# PA14_52380, Cytochrome b561 in Pseudomonas aeruginosa

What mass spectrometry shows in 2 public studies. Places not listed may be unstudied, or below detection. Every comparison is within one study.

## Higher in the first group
- 24 h carbon starvation (after nitrogen starvation) vs 48 h nitrogen starvation, in Pseudomonas aeruginosa UCBPP-PA14 cells in MOPS minimal medium: 1.7-fold (n=4)
- 10 h vs 1 h of growth, in Pseudomonas aeruginosa PA14 liquid cultures: 2.2-fold (n=4)

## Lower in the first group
- nutrient-replete growth vs 48 h nitrogen starvation, in Pseudomonas aeruginosa UCBPP-PA14 cells in MOPS minimal medium: 5.5-fold (n=4)